## Toxoplasma gondii TGGT1_411760 – Actin

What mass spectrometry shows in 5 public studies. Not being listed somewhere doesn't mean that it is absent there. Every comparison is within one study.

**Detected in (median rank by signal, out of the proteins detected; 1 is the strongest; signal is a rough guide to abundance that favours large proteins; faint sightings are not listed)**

- tachyzoites — rank 80 of 4400 (3 studies, 5 to 560)

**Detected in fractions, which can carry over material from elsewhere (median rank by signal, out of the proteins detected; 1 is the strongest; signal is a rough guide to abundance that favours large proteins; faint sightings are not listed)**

- tachyzoites, exosomes — rank 1 of 320 (1 study)
- tachyzoites, vesicle-depleted supernatant — rank 2 of 510 (1 study)
- tachyzoites, ectosomes — rank 2 of 230 (1 study)
- tachyzoites, secreted proteins — rank 4 of 610 (1 study)
- tachyzoites, cytoskeleton — rank 9 of 980 (1 study)